== Caenorhabditis elegans lact-1 – Beta-LACTamase domain containing ==

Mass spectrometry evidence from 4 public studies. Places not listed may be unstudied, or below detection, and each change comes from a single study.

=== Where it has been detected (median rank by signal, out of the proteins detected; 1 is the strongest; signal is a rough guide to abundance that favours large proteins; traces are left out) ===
whole body  rank 2700 of 5100 (2 studies, 1900 to 3400)
whole organism  rank 2600 of 4200 (2 studies, 2500 to 2800)

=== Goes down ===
whole adult Caenorhabditis elegans worms fed E. coli HT115 | tif-1A RNAi vs control RNAi at adult day 12 | 2.1x (n=5)